Title: Affinity capture of eYFP-MVP1 from cryomilled Trypanosoma brucei under high-salt Triton X-100 conditions

In this experiment, cryomilled procyclic Trypanosoma brucei expressing eYFP-tagged MVP1 were extracted in 0.1% Triton X-100 with 500 mM NaCl, a stringent condition that strips weaker interactions. The vault was then isolated on anti-GFP nanobody beads, and untagged parental cells served as the control.

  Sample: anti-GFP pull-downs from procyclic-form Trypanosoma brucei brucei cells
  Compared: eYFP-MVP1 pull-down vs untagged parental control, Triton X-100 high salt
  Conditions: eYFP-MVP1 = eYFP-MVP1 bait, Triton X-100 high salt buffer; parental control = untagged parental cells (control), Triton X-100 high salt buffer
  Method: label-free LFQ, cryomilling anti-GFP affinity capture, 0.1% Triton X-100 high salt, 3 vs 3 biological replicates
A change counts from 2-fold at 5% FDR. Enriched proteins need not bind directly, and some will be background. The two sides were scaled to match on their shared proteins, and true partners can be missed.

Of 218 proteins compared, 28 were enriched.

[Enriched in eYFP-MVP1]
Tb927.10.6070 (universal minicircle sequence binding protein 1) [Tb927.10.6070:mRNA-p1]: 7.2×, 2/2 agree; Tb927.9.13970 (KKT-interacting protein 9) [Tb927.9.13970:mRNA-p1]: 6.3×, 3/3 agree; Tb927.11.2510 (NUC173 domain containing protein, putative) [Tb927.11.2510:mRNA-p1]: 5×, 3/3 agree; Tb927.6.4140 (paraflagellar rod component, putative) [Tb927.6.4140:mRNA-p1]: 4×, 3/3 agree; Tb11.v5.0732 (hexokinase, putative) [Tb11.v5.0732.1-p1]: 3.6×, 3/3 agree; Tb927.11.12440 (Plus-3 domain/Zinc finger, C3HC4 type (RING finger), putative) [Tb927.11.12440:mRNA-p1]: 3.5×, 3/3 agree; Tb927.3.3780 (tryparedoxin 1a, putative) [Tb927.3.3780:mRNA-p1]: 3.2×, 3/3 agree; Tb927.7.2330 (Protein of unknown function (DUF1663), putative) [Tb927.7.2330:mRNA-p1]: 3×, 2/2 agree; Tb927.11.9590 (S-adenosylhomocysteine hydrolase, putative) [Tb927.11.9590:mRNA-p1]: 3×, 3/3 agree; Tb927.1.4680 (Kinetochore interacting protein 6): 2.7×, 3/3 agree; Tb927.10.6370 (60S ribosomal proteins L37, putative) [Tb927.10.6370:mRNA-p1]: 2.7×, 2/2 agree; Tb927.10.3210 (delta-1-pyrroline-5-carboxylate dehydrogenase, putative) [Tb927.10.3210:mRNA-p1]: 2.6×, 3/3 agree; Tb927.6.1190 (Plus-3 domain/Zinc finger, C3HC4 type (RING finger), putative) [Tb927.6.1190:mRNA-p1]: 2.5×, 3/3 agree; Tb927.3.1380 (ATP synthase subunit beta, mitochondrial) [Tb927.3.1380:mRNA-p1]: 2.4×, 3/3 agree; Tb927.9.12320 (cystathione gamma lyase, putative) [Tb927.9.12320:mRNA-p1]: 2.3×, 2/2 agree; Tb927.6.4300 (glyceraldehyde 3-phosphate dehydrogenase, glycosomal) [Tb927.6.4300:mRNA-p1]: 2.2×, 3/3 agree; Tb927.5.950 (monothiol glutaredoxin, putative) [Tb927.5.950:mRNA-p1]: 2.2×, 3/3 agree; Tb927.10.2890 (enolase) [Tb927.10.2890:mRNA-p1]: 2.1×, 3/3 agree; Tb927.11.6590 (metallo-peptidase, Clan MF, Family M17) [Tb927.11.6590:mRNA-p1]: 2.1×, 3/3 agree; Tb927.11.4380 (ATP-dependent RNA helicase, putative) [Tb927.11.4380:mRNA-p1]: 2.1×, 3/3 agree; Tb927.10.14840 (Mitochondrial ADP/ATP carrier protein 5a) [Tb927.10.14840:mRNA-p1]: 2×, 3/3 agree; Tb927.10.4570 (elongation factor 2) [Tb927.10.4570:mRNA-p1]: 2×, 3/3 agree.

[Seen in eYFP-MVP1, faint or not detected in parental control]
Tb927.5.4460 (Major vault protein) [Q57Z03]: 3/3 replicates; Tb927.10.6310 (major vault protein, putative) [Tb927.10.6310:mRNA-p1]: 3/3 replicates; Tb927.10.1990 (major vault protein, putative) [Tb927.10.1990:mRNA-p1]: 3/3 replicates; Tb927.7.830 (telomerase-associated protein, putative) [Tb927.7.830:mRNA-p1]: 3/3 replicates; Tb927.10.9100 (hypothetical protein, conserved) [Tb927.10.9100:mRNA-p1]: 3/3 replicates; Tb927.3.1590 (mitochondrial RNA binding complex 1 subunit) [Tb927.3.1590:mRNA-p1]: 3/3 replicates.

Even at high salt, MVP1, the two other major vault protein paralogs and telomerase-associated protein TEP1 were detected only in the bait captures, pointing to a stable core particle. Most of the other enriched proteins show modest folds (up to about 7-fold) and include glycolytic and mitochondrial enzymes that may be background.